Mterf4, Transcription termination factor 4, mitochondrial, Mus musculus

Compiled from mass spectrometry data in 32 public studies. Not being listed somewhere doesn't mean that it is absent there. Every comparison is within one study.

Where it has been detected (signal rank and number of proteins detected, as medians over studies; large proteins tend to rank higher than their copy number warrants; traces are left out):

- neural stem cells: rank 1500 of 4000 (1 study)
- hepatoma cells: rank 2600 of 8600 (1 study)
- Th17 cells: rank 2900 of 6000 (1 study)
- mIMCD3 cells: rank 2800 of 5400 (1 study)
- Hepa 1-6 cells: rank 3400 of 7800 (1 study)
- CD8+ T cells: rank 3800 of 7700 (1 study)
- primary neurons: rank 4600 of 9200 (1 study)
- cardiomyocytes: rank 3700 of 5800 (2 studies)
- hepatocytes: rank 4300 of 7700 (2 studies, 4000 to 4600)
- embryonic stem cells: rank 4300 of 6800 (3 studies, 2600 to 5300)
- NIH-3T3 cells: rank 4400 of 6800 (1 study)
- spermatogonia: rank 5000 of 7300 (1 study)
- BV-2 cells: rank 5400 of 8100 (1 study)
- liver: rank 5700 of 8700 (4 studies, 3100 to 6800)
- B cells: rank 5200 of 7500 (1 study)
- colon epithelial cells: rank 5300 of 7700 (1 study)
- hippocampal neurons: rank 5500 of 8000 (1 study)
- kidney: rank 7200 of 11000 (1 study)
- brain: rank 7400 of 11000 (1 study)

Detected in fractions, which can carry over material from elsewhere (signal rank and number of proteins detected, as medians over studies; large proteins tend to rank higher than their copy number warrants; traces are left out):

- heart, mitochondria: rank 870 of 3000 (1 study)

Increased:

- primary B cells from mouse lymph nodes | activated vs naive | quantified only in Activated control (n=3)
- CD19+ B cells sorted from lymph nodes of adult C57BL/6 mice | LPS and IL-4 (24 h) vs naive | 2-fold (n=3)
- B cells purified from lymph nodes of adult C57BL/6 mice | anti-CD40 + IL-4 (40 h) vs naive | 3.6-fold (n=3)
- B cells purified from lymph nodes of adult C57BL/6 mice | anti-IgM (40 h) vs naive | 2.8-fold (n=3)
- B cells purified from lymph nodes of adult C57BL/6 mice | anti-IgM + anti-CD40 (40 h) vs naive | 3.9-fold (n=3)
- B cells purified from lymph nodes of adult C57BL/6 mice | anti-IgM + anti-CD40 + IL-4 (40 h) vs naive | 4.1-fold (n=3)
- B cells purified from lymph nodes of adult C57BL/6 mice | anti-IgM + IL-4 (40 h) vs naive | 3.8-fold (n=3)
- EpCAM+ colonic epithelial cells sorted from distal colon of C57BL/6 mice | CRM12 C. rodentium-attached cells (6 dpi) vs uninfected | 1.3-fold (n=3)
- mouse embryonic fibroblasts and early iPSC colonies during reprogramming with Yamanaka factors | CYLD-deficient vs wild-type, day 4 of reprogramming | 2.2-fold (n=3)
- mouse embryonic fibroblasts and early iPSC colonies during reprogramming with Yamanaka factors | day 3 vs day 0 of reprogramming, CYLD-deficient | 1.6-fold (n=3)
- intestinal epithelial cells isolated from the colon of mice | wild-type Citrobacter rodentium infection vs uninfected | 1.4-fold (n=2)
- liver of mice | liver-specific Lonp1 knockout vs wild type | 3-fold (n=3)
- sorted male germ cells from mouse testis | zygotene vs leptotene spermatocytes | 4.5-fold (n=3)

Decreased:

- ultrapure mitochondria isolated from hearts of 17-week-old mice | Ssbp1 knockout vs control | 1.5-fold (n=5)

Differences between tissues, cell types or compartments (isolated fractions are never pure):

- extracellular vesicles from mouse 4T1 breast cancer cells | MoVes vs large EVs | 12-fold higher (n=3)